Title: Schizosaccharomyces pombe Bis(5'-nucleosyl)-tetraphosphatase [asymmetrical] (aph1)

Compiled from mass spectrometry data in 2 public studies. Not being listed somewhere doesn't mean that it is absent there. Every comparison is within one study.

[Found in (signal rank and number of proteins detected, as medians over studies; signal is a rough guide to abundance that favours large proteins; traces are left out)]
• cultured cells — rank 2300 of 3600 (1 study)

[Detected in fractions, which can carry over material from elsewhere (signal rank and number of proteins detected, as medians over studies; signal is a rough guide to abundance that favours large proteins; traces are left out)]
• cultured cells, culture medium — rank 550 of 2800 (1 study)

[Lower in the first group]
• phosphate starvation for 12 h vs phosphate-replete medium — culture medium of Schizosaccharomyces pombe cells grown in defined synthetic medium for 12 h — 1.6× (n=3)